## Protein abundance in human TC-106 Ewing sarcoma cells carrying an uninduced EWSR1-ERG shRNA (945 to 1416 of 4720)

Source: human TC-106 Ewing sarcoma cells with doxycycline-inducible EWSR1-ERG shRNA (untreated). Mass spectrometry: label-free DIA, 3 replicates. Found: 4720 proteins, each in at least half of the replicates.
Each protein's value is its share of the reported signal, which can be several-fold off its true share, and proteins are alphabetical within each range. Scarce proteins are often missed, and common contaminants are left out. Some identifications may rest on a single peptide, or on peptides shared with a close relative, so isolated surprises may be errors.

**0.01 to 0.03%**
gene name,description
AAAS,Aladin
ABCB6,ATP-binding cassette sub-family B member 6
ACACA,Acetyl-CoA carboxylase 1
ACADM,"Medium-chain specific acyl-CoA dehydrogenase, mitochondrial"
ACP1,Low molecular weight phosphotyrosine protein phosphatase
ACTL6A,Actin-like protein 6A
ADRM1,Proteasomal ubiquitin receptor ADRM1
AFDN,Afadin
AFG2A,ATPase family gene 2 protein homolog A
AGL,Glycogen debranching enzyme
AHCTF1,Protein ELYS
AKR1B1,Aldo-keto reductase family 1 member B1
AMPD2,AMP deaminase 2
AP1B1,AP-1 complex subunit beta-1
APAF1,Apoptotic protease-activating factor 1
APMAP,Adipocyte plasma membrane-associated protein
APOOL,MICOS complex subunit MIC27
ARFGAP2,ADP-ribosylation factor GTPase-activating protein 2
ARFGEF2,Brefeldin A-inhibited guanine nucleotide-exchange protein 2
ARHGEF1,Rho guanine nucleotide exchange factor 1
ARHGEF12,Rho guanine nucleotide exchange factor 12
ARHGEF2,Rho guanine nucleotide exchange factor 2
ARPC3,Actin-related protein 2/3 complex subunit 3
ARPC4,Actin-related protein 2/3 complex subunit 4
ASAP2,"Arf-GAP with SH3 domain, ANK repeat and PH domain-containing protein 2"
ASCC3,Activating signal cointegrator 1 complex subunit 3
ASPH,Aspartyl/asparaginyl beta-hydroxylase
ATP5MF,"ATP synthase F(0) complex subunit f, mitochondrial"
ATP5PD,"ATP synthase peripheral stalk subunit d, mitochondrial"
BARD1,BRCA1-associated RING domain protein 1
BAZ1A,Bromodomain adjacent to zinc finger domain protein 1A
BBS9,Protein PTHB1
BCAP31,B-cell receptor-associated protein 31
BCCIP,BRCA2 and CDKN1A-interacting protein
BCLAF1,Bcl-2-associated transcription factor 1
BLVRB,Flavin reductase (NADPH)
BPNT1,"3'(2'),5'-bisphosphate nucleotidase 1"
BRIX1,Ribosome biogenesis protein BRX1 homolog
C3,Complement C3
CAMSAP2,Calmodulin-regulated spectrin-associated protein 2
CAPG,Macrophage-capping protein
CAPZA2,F-actin-capping protein subunit alpha-2
CBFB,Core-binding factor subunit beta
CBX1,Chromobox protein homolog 1
CBX3,Chromobox protein homolog 3
CCT6B,T-complex protein 1 subunit zeta-2
CDV3,Protein CDV3 homolog
CEP192,Centrosomal protein of 192 kDa
CHERP,Calcium homeostasis endoplasmic reticulum protein
CIAO1,Probable cytosolic iron-sulfur protein assembly protein CIAO1
CIAPIN1,Anamorsin
CKAP4,Cytoskeleton-associated protein 4
CLPX,"ATP-dependent clpX-like chaperone, mitochondrial"
CNOT1,CCR4-NOT transcription complex subunit 1
COL15A1,Collagen alpha-1(XV) chain
COPE,Coatomer subunit epsilon
COPS2,COP9 signalosome complex subunit 2
COPS4,COP9 signalosome complex subunit 4
COPS5,COP9 signalosome complex subunit 5
CORO1C,Coronin-1C
CPSF2,Cleavage and polyadenylation specificity factor subunit 2
CPSF3,Cleavage and polyadenylation specificity factor subunit 3
CPSF6,Cleavage and polyadenylation specificity factor subunit 6
CRKL,Crk-like protein
CSNK2B,Casein kinase II subunit beta
CSTF3,Cleavage stimulation factor subunit 3
CTNND1,Catenin delta-1
CTTN,Src substrate cortactin
CUL3,Cullin-3
CUTA,Protein CutA
CYCS,Cytochrome c
CYFIP1,Cytoplasmic FMR1-interacting protein 1
CYRIA,CYFIP-related Rac1 interactor A
DAZAP1,DAZ-associated protein 1
DBNL,Drebrin-like protein
DDX24,ATP-dependent RNA helicase DDX24
DDX27,Probable ATP-dependent RNA helicase DDX27
DDX47,Probable ATP-dependent RNA helicase DDX47
DECR1,"2,4-dienoyl-CoA reductase [(3E)-enoyl-CoA-producing], mitochondrial"
DEK,Protein DEK
DENND4A,C-myc promoter-binding protein
DERL1,Derlin-1
DHX29,ATP-dependent RNA helicase DHX29
DHX8,ATP-dependent RNA helicase DHX8
DKC1,H/ACA ribonucleoprotein complex subunit DKC1
DLD,"Dihydrolipoyl dehydrogenase, mitochondrial"
DNAJA2,DnaJ homolog subfamily A member 2
DNAJB11,DnaJ homolog subfamily B member 11
DNAJB4,DnaJ homolog subfamily B member 4
DPP3,Dipeptidyl peptidase 3
DPYSL4,Dihydropyrimidinase-related protein 4
DSP,Desmoplakin
DST,Dystonin
DSTN,Destrin
DTYMK,Thymidylate kinase
DYNLL1,"Dynein light chain 1, cytoplasmic"
EBNA1BP2,Probable rRNA-processing protein EBP2
ECH1,"Delta(3,5)-Delta(2,4)-dienoyl-CoA isomerase, mitochondrial"
EHD4,EH domain-containing protein 4
EIF4A2,Eukaryotic initiation factor 4A-II
ELOC,Elongin-C
EML4,Echinoderm microtubule-associated protein-like 4
EMSY,BRCA2-interacting transcriptional repressor EMSY
ENOPH1,Enolase-phosphatase E1
ENTPD3,Ectonucleoside triphosphate diphosphohydrolase 3
ERH,Enhancer of rudimentary homolog
ERP44,Endoplasmic reticulum resident protein 44
ESRP2,Epithelial splicing regulatory protein 2
EXOSC10,Exosome complex component 10
FABP5,Fatty acid-binding protein 5
FAM167B,Protein FAM167B
FAM98B,Protein FAM98B
FBXO38,F-box only protein 38
FKBP2,Peptidyl-prolyl cis-trans isomerase FKBP2
FLII,Protein flightless-1 homolog
FLNC,Filamin-C
GATAD2B,Transcriptional repressor p66-beta
GBF1,Golgi-specific brefeldin A-resistance guanine nucleotide exchange factor 1
GNAI2,Guanine nucleotide-binding protein G(i) subunit alpha-2
GNAI3,Guanine nucleotide-binding protein G(i) subunit alpha-3
GNL3,Guanine nucleotide-binding protein-like 3
GOLGA4,Golgin subfamily A member 4
GPATCH4,G patch domain-containing protein 4
GPD2,"Glycerol-3-phosphate dehydrogenase, mitochondrial"
GRSF1,G-rich sequence factor 1
GRWD1,Glutamate-rich WD repeat-containing protein 1
GSS,Glutathione synthetase
H1-10,Histone H1.10
HAT1,Histone acetyltransferase type B catalytic subunit
HDAC1,Histone deacetylase 1
HDAC2,Histone deacetylase 2
HEATR1,HEAT repeat-containing protein 1
HINT1,Adenosine 5'-monophosphoramidase HINT1
HM13,Signal peptide peptidase
HP1BP3,Heterochromatin protein 1-binding protein 3
HPRT1,Hypoxanthine-guanine phosphoribosyltransferase
HSD17B2,17-beta-hydroxysteroid dehydrogenase type 2
HSPA6,Heat shock 70 kDa protein 6
HSPBP1,Hsp70-binding protein 1
HSPG2,Basement membrane-specific heparan sulfate proteoglycan core protein
IARS2,"Isoleucine--tRNA ligase, mitochondrial"
IDE,Insulin-degrading enzyme
IDH3A,"Isocitrate dehydrogenase [NAD] subunit alpha, mitochondrial"
IDI1,Isopentenyl-diphosphate Delta-isomerase 1
IFIT3,Interferon-induced protein with tetratricopeptide repeats 3
ILVBL,2-hydroxyacyl-CoA lyase 2
IMPA1,Inositol monophosphatase 1
IPO9,Importin-9
IRF2BPL,Probable E3 ubiquitin-protein ligase IRF2BPL
IRF7,Interferon regulatory factor 7
KANK2,KN motif and ankyrin repeat domain-containing protein 2
KATNAL2,Katanin p60 ATPase-containing subunit A-like 2
KDM1A,Lysine-specific histone demethylase 1A
KPNA3,Importin subunit alpha-4
KTN1,Kinectin
LAMA3,Laminin subunit alpha-3
LANCL1,Glutathione S-transferase LANCL1
LCP1,Plastin-2
LETM1,Mitochondrial proton/calcium exchanger protein
LGALS1,Galectin-1
LSM2,U6 snRNA-associated Sm-like protein LSm2
LSM7,U6 snRNA-associated Sm-like protein LSm7
LUC7L3,Luc7-like protein 3
MAD2L1,Mitotic spindle assembly checkpoint protein MAD2A
MCMBP,Mini-chromosome maintenance complex-binding protein
MCTS1,Malignant T-cell-amplified sequence 1
MRTO4,mRNA turnover protein 4 homolog
MTCH2,Mitochondrial carrier homolog 2
MTDH,Protein LYRIC
MTHFD2,"Bifunctional methylenetetrahydrofolate dehydrogenase/cyclohydrolase, mitochondrial"
MTOR,Serine/threonine-protein kinase mTOR
MYG1,MYG1 exonuclease
MYH10,Myosin-10
MYO5B,Unconventional myosin-Vb
MYOM2,Myomesin-2
NACA2,Nascent polypeptide-associated complex subunit alpha-2
NADSYN1,Glutamine-dependent NAD(+) synthetase
NAP1L4,Nucleosome assembly protein 1-like 4
NAPA,Alpha-soluble NSF attachment protein
NAT10,RNA cytidine acetyltransferase
NCAPG,Condensin complex subunit 3
NCAPH,Condensin complex subunit 2
NCBP1,Nuclear cap-binding protein subunit 1
NDUFS1,"NADH-ubiquinone oxidoreductase 75 kDa subunit, mitochondrial"
NDUFS3,"NADH dehydrogenase [ubiquinone] iron-sulfur protein 3, mitochondrial"
NEDD4L,E3 ubiquitin-protein ligase NEDD4-like
NLE1,Notchless protein homolog 1
NLRP7,"NACHT, LRR and PYD domains-containing protein 7"
NMT1,Glycylpeptide N-tetradecanoyltransferase 1
NSDHL,"Sterol-4-alpha-carboxylate 3-dehydrogenase, decarboxylating"
NSFL1C,NSFL1 cofactor p47
NT5C,"5'(3')-deoxyribonucleotidase, cytosolic type"
NUB1,NEDD8 ultimate buster 1
NUDCD1,NudC domain-containing protein 1
NUTF2,Nuclear transport factor 2
OGDH,2-oxoglutarate dehydrogenase complex component E1
OSBPL11,Oxysterol-binding protein-related protein 11
PAFAH1B2,Platelet-activating factor acetylhydrolase IB subunit alpha2
PAIP1,Polyadenylate-binding protein-interacting protein 1
PARD3,Partitioning defective 3 homolog
PATJ,InaD-like protein
PCBP3,Poly(rC)-binding protein 3
PCLO,Protein piccolo
PCMT1,Protein-L-isoaspartate(D-aspartate) O-methyltransferase
PCYT1A,Choline-phosphate cytidylyltransferase A
PDCD6,Programmed cell death protein 6
PDLIM7,PDZ and LIM domain protein 7
PDS5A,Sister chromatid cohesion protein PDS5 homolog A
PGM2,Phosphopentomutase
PGRMC1,Membrane-associated progesterone receptor component 1
PHYHD1,Phytanoyl-CoA dioxygenase domain-containing protein 1
PIGT,GPI-anchor transamidase component PIGT
PITPNB,Phosphatidylinositol transfer protein beta isoform
PKN2,Serine/threonine-protein kinase N2
PKP1,Plakophilin-1
PLIN3,Perilipin-3
PLOD1,"Procollagen-lysine,2-oxoglutarate 5-dioxygenase 1"
PLXND1,Plexin-D1
PMPCA,Mitochondrial-processing peptidase subunit alpha
PMPCB,Mitochondrial-processing peptidase subunit beta
POLR2A,DNA-directed RNA polymerase II subunit RPB1
POLR2B,DNA-directed RNA polymerase II subunit RPB2
POR,NADPH--cytochrome P450 reductase
PPA2,"Inorganic pyrophosphatase 2, mitochondrial"
PPID,Peptidyl-prolyl cis-trans isomerase D
PPIL1,Peptidyl-prolyl cis-trans isomerase-like 1
PPM1B,Protein phosphatase 1B
PPME1,Protein phosphatase methylesterase 1
PPP1CB,Serine/threonine-protein phosphatase PP1-beta catalytic subunit
PPP1R7,Protein phosphatase 1 regulatory subunit 7
PPP2R2A,Serine/threonine-protein phosphatase 2A 55 kDa regulatory subunit B alpha isoform
PPP5C,Serine/threonine-protein phosphatase 5
PPP6R3,Serine/threonine-protein phosphatase 6 regulatory subunit 3
PREP,Prolyl endopeptidase
PRPF40A,Pre-mRNA-processing factor 40 homolog A
PRRC2A,Protein PRRC2A
PRRC2C,Protein PRRC2C
PSMB3,Proteasome subunit beta type-3
PSMB7,Proteasome subunit beta type-7
PSMD7,26S proteasome non-ATPase regulatory subunit 7
PSPH,Phosphoserine phosphatase
PTPN1,Tyrosine-protein phosphatase non-receptor type 1
PTPN13,Tyrosine-protein phosphatase non-receptor type 13
RAB10,Ras-related protein Rab-10
RAB14,Ras-related protein Rab-14
RAB18,Ras-related protein Rab-18
RAB1A,Ras-related protein Rab-1A
RAB21,Ras-related protein Rab-21
RAB3GAP2,Rab3 GTPase-activating protein non-catalytic subunit
RAB5C,Ras-related protein Rab-5C
RAC1,Ras-related C3 botulinum toxin substrate 1
RAD21,Double-strand-break repair protein rad21 homolog
RAD23A,UV excision repair protein RAD23 homolog A
RAD50,DNA repair protein RAD50
RAE1,mRNA export factor RAE1
RALGPS2,Ras-specific guanine nucleotide-releasing factor RalGPS2
RBBP7,Histone-binding protein RBBP7
RBM25,RNA-binding protein 25
RCN2,Reticulocalbin-2
RDH11,Retinol dehydrogenase 11
RDX,Radixin
RECQL,ATP-dependent DNA helicase Q1
RHOA,Transforming protein RhoA
RNPEP,Aminopeptidase B
RNPS1,RNA-binding protein with serine-rich domain 1
RO60,RNA-binding protein RO60
RP2,Protein XRP2
RPA1,Replication protein A 70 kDa DNA-binding subunit
RPL34,Large ribosomal subunit protein eL34
RPRD2,Regulation of nuclear pre-mRNA domain-containing protein 2
SACM1L,Phosphatidylinositol-3-phosphatase SAC1
SAFB,Scaffold attachment factor B1
SAMM50,Sorting and assembly machinery component 50 homolog
SARNP,SAP domain-containing ribonucleoprotein
SCAMP3,Secretory carrier-associated membrane protein 3
SCT,Secretin
SEC13,Protein SEC13 homolog
SEC61G,Protein transport protein Sec61 subunit gamma
SEC63,Translocation protein SEC63 homolog
SEPHS1,"Selenide, water dikinase 1"
SEPTIN11,Septin-11
SF3B4,Splicing factor 3B subunit 4
SFXN1,Sideroflexin-1
SH3GL1,Endophilin-A2
SHC1,SHC-transforming protein 1
SKIC8,Superkiller complex protein 8
SLC1A5,Neutral amino acid transporter B(0)
SLC26A6,Solute carrier family 26 member 6
SMARCA5,SWI/SNF-related matrix-associated actin-dependent regulator of chromatin subfamily A member 5
SMARCC1,SWI/SNF complex subunit SMARCC1
SMARCD1,SWI/SNF-related matrix-associated actin-dependent regulator of chromatin subfamily D member 1
SMU1,WD40 repeat-containing protein SMU1
SNU13,NHP2-like protein 1
SNX1,Sorting nexin-1
SNX9,Sorting nexin-9
SPAG9,C-Jun-amino-terminal kinase-interacting protein 4
SRCAP,Helicase SRCAP
SRP54,Signal recognition particle subunit SRP54
SRPRB,Signal recognition particle receptor subunit beta
SRSF2,Serine/arginine-rich splicing factor 2
SSR4,Translocon-associated protein subunit delta
STAT6,Signal transducer and activator of transcription 6
STK10,Serine/threonine-protein kinase 10
STT3B,Dolichyl-diphosphooligosaccharide--protein glycosyltransferase subunit STT3B
SUCLA2,"Succinate--CoA ligase [ADP-forming] subunit beta, mitochondrial"
SUCLG1,"Succinate--CoA ligase [ADP/GDP-forming] subunit alpha, mitochondrial"
SUCLG2,"Succinate--CoA ligase [GDP-forming] subunit beta, mitochondrial"
SYMPK,Symplekin
SYPL1,Synaptophysin-like protein 1
TALDO1,Transaldolase
TBCA,Tubulin-specific chaperone A
TBCB,Tubulin-folding cofactor B
TBRG4,FAST kinase domain-containing protein 4
TBXAS1,Thromboxane-A synthase
TCERG1,Transcription elongation regulator 1
TCF25,Ribosome quality control complex subunit TCF25
TECR,Very-long-chain enoyl-CoA reductase
TENM4,Teneurin-4
TGFBI,Transforming growth factor-beta-induced protein ig-h3
THOP1,Thimet oligopeptidase
TIMM44,Mitochondrial import inner membrane translocase subunit TIM44
TIMM50,Mitochondrial import inner membrane translocase subunit TIM50
TJP1,Tight junction protein 1
TJP2,Tight junction protein 2
TM9SF2,Transmembrane 9 superfamily member 2
TM9SF3,Transmembrane 9 superfamily member 3
TMED9,Transmembrane emp24 domain-containing protein 9
TMT1B,Thiol S-methyltransferase TMT1B
TNPO3,Transportin-3
TOMM70,Mitochondrial import receptor subunit TOM70
TOPBP1,DNA topoisomerase 2-binding protein 1
TP53BP1,TP53-binding protein 1
TPD52L2,Tumor protein D54
TPP2,Tripeptidyl-peptidase 2
TRAPPC13,Trafficking protein particle complex subunit 13
TRIM25,E3 ubiquitin/ISG15 ligase TRIM25
TRIP13,Pachytene checkpoint protein 2 homolog
TRMT112,Multifunctional methyltransferase subunit TRM112-like protein
TUBA4A,Tubulin alpha-4A chain
TXNDC5,Thioredoxin domain-containing protein 5
TYRP1,"5,6-dihydroxyindole-2-carboxylic acid oxidase"
UBAP2L,Ubiquitin-associated protein 2-like
UBE2M,NEDD8-conjugating enzyme Ubc12
UBE2O,(E3-independent) E2 ubiquitin-conjugating enzyme
UBXN1,UBX domain-containing protein 1
UFD1,Ubiquitin recognition factor in ER-associated degradation protein 1
UGDH,UDP-glucose 6-dehydrogenase
USP11,Ubiquitin carboxyl-terminal hydrolase 11
USP15,Ubiquitin carboxyl-terminal hydrolase 15
USP32,Ubiquitin carboxyl-terminal hydrolase 32
USP39,Ubiquitin carboxyl-terminal hydrolase 39
USP4,Ubiquitin carboxyl-terminal hydrolase 4
UTP20,Small subunit processome component 20 homolog
VAPB,Vesicle-associated membrane protein-associated protein B/C
VASP,Vasodilator-stimulated phosphoprotein
VAT1,Synaptic vesicle membrane protein VAT-1 homolog
VBP1,Prefoldin subunit 3
VRK1,Serine/threonine-protein kinase VRK1
WBP11,WW domain-binding protein 11
WDR11,WD repeat-containing protein 11
WDR12,Ribosome biogenesis protein WDR12
WDR43,WD repeat-containing protein 43
WTAP,Pre-mRNA-splicing regulator WTAP
ZC3HAV1,Zinc finger CCCH-type antiviral protein 1
ZFYVE19,Abscission/NoCut checkpoint regulator
ZNF638,Zinc finger protein 638
ZZEF1,Zinc finger ZZ-type and EF-hand domain-containing protein 1

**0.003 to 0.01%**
symbol,name
ACAT1,"Acetyl-CoA acetyltransferase, mitochondrial"
ACSL3,Fatty acid CoA ligase Acsl3
ADNP,Activity-dependent neuroprotector homeobox protein
ALDH3A2,Aldehyde dehydrogenase family 3 member A2
AP1G1,AP-1 complex subunit gamma-1
AP3D1,AP-3 complex subunit delta-1
ARHGAP1,Rho GTPase-activating protein 1
ARID1A,AT-rich interactive domain-containing protein 1A
ATP6V1E1,V-type proton ATPase subunit E 1
BDH2,Dehydrogenase/reductase SDR family member 6
CDC27,Cell division cycle protein 27 homolog
CMPK1,UMP-CMP kinase
COPS3,COP9 signalosome complex subunit 3
COPS8,COP9 signalosome complex subunit 8
COTL1,Coactosin-like protein
CPNE3,Copine-3
CYP51A1,Lanosterol 14-alpha demethylase
DHFR,Dihydrofolate reductase
DHX16,Pre-mRNA-splicing factor ATP-dependent RNA helicase DHX16
DOCK10,Dedicator of cytokinesis protein 10
DRG1,Developmentally-regulated GTP-binding protein 1
EDC4,Enhancer of mRNA-decapping protein 4
EEF1E1,Eukaryotic translation elongation factor 1 epsilon-1
EHMT2,Histone-lysine N-methyltransferase EHMT2
EIF3K,Eukaryotic translation initiation factor 3 subunit K
EIF4E,Eukaryotic translation initiation factor 4E
EMD,Emerin
EPHX1,Epoxide hydrolase 1
FADS2,Acyl-CoA 6-desaturase
FXN,"Frataxin, mitochondrial"
GAA,Lysosomal alpha-glucosidase
GIGYF2,GRB10-interacting GYF protein 2
GLOD4,Glyoxalase domain-containing protein 4
GNB1,Guanine nucleotide-binding protein G(I)/G(S)/G(T) subunit beta-1
GOLGB1,Golgin subfamily B member 1
GORASP2,Golgi reassembly-stacking protein 2
GSTM2,Glutathione S-transferase Mu 2
GTPBP1,GTP-binding protein 1
IDH3B,"Isocitrate dehydrogenase [NAD] subunit beta, mitochondrial"
ITGA5,Integrin alpha-5
KIF23,Kinesin-like protein KIF23
MDC1,Mediator of DNA damage checkpoint protein 1
MICOS13,MICOS complex subunit MIC13
MRI1,Methylthioribose-1-phosphate isomerase
MRPL12,Large ribosomal subunit protein bL12m
MTHFD1L,"Monofunctional C1-tetrahydrofolate synthase, mitochondrial"
MYO9B,Unconventional myosin-IXb
NAA50,N-alpha-acetyltransferase 50
NAMPT,Nicotinamide phosphoribosyltransferase
NAXE,NAD(P)H-hydrate epimerase
NDUFA10,"NADH dehydrogenase [ubiquinone] 1 alpha subcomplex subunit 10, mitochondrial"
NQO1,NAD(P)H dehydrogenase [quinone] 1
NT5DC1,5'-nucleotidase domain-containing protein 1
NUDT12,NAD-capped RNA hydrolase NUDT12
OAT,"Ornithine aminotransferase, mitochondrial"
OBSL1,Obscurin-like protein 1
OGT,UDP-N-acetylglucosamine--peptide N-acetylglucosaminyltransferase 110 kDa subunit
PABPC4,Polyadenylate-binding protein 4
PARP9,Protein mono-ADP-ribosyltransferase PARP9
PGP,Glycerol-3-phosphate phosphatase
PGRMC2,Membrane-associated progesterone receptor component 2
PLCG1,"1-phosphatidylinositol 4,5-bisphosphate phosphodiesterase gamma-1"
PLPBP,Pyridoxal phosphate homeostasis protein
PM20D2,Xaa-Arg dipeptidase
PNN,Pinin
PNPT1,"Polyribonucleotide nucleotidyltransferase 1, mitochondrial"
POLD1,DNA polymerase delta catalytic subunit
PPP1CA,Serine/threonine-protein phosphatase PP1-alpha catalytic subunit
PPP1R12A,Protein phosphatase 1 regulatory subunit 12A
PPWD1,Peptidylprolyl isomerase domain and WD repeat-containing protein 1
PRPS1,Ribose-phosphate pyrophosphokinase 1
RAD23B,UV excision repair protein RAD23 homolog B
RCOR1,REST corepressor 1
RFC2,Replication factor C subunit 2
RIF1,Telomere-associated protein RIF1
RPA3,Replication protein A 14 kDa subunit
RPF2,Ribosome production factor 2 homolog
RPL37A,Large ribosomal subunit protein eL43
RRS1,Ribosome biogenesis regulatory protein homolog
SAP18,Histone deacetylase complex subunit SAP18
SEC24C,Protein transport protein Sec24C
SMAP,Small acidic protein
SMARCA1,SWI/SNF-related matrix-associated actin-dependent regulator of chromatin subfamily A member 1
SNX2,Sorting nexin-2
SON,Protein SON
SPCS2,Signal peptidase complex subunit 2
SRSF9,Serine/arginine-rich splicing factor 9
STK4,Serine/threonine-protein kinase 4
STT3A,Dolichyl-diphosphooligosaccharide--protein glycosyltransferase subunit STT3A
SYNM,Synemin
THOC2,THO complex subunit 2
TNS1,Tensin-1
TPM1,Tropomyosin alpha-1 chain
TUBGCP3,Gamma-tubulin complex component 3
TXLNA,Alpha-taxilin
UBE2V1,Ubiquitin-conjugating enzyme E2 variant 1
UBE2Z,Ubiquitin-conjugating enzyme E2 Z
UBE3A,Ubiquitin-protein ligase E3A
UFL1,E3 UFM1-protein ligase 1
UFM1,Ubiquitin-fold modifier 1
UGP2,UTP--glucose-1-phosphate uridylyltransferase
WDR36,WD repeat-containing protein 36
WDR70,WD repeat-containing protein 70
ZNF207,BUB3-interacting and GLEBS motif-containing protein ZNF207
ZNF532,Zinc finger protein 532